**JEQ12_002032 (Uncharacterized protein), Ovis aries [A0A6P3TK65]**

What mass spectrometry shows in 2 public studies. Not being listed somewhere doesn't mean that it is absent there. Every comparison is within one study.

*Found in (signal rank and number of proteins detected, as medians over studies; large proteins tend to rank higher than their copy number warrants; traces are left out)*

liver | rank 870 of 4800 (1 study)

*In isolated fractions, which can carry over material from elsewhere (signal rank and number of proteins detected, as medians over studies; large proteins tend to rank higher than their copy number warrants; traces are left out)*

amniotic epithelial cells, microvesicle-depleted culture medium | rank 130 of 2100 (1 study)
amniotic epithelial cells, culture medium | rank 180 of 2400 (1 study)